## Plasmodium falciparum PF3D7_1450400 (Zinc finger protein, putative)

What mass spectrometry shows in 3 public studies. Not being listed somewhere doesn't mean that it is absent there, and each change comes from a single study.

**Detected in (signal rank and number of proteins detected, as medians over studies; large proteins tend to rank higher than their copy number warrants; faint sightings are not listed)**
* cultured cells: no. 1400 of 3800 (2 studies, 570 to 2200)
* asexual blood stage (Plasmodium falciparum with Homo sapiens): no. 2100 of 5900 (1 study)
* gametocytes: no. 1900 of 4300 (1 study)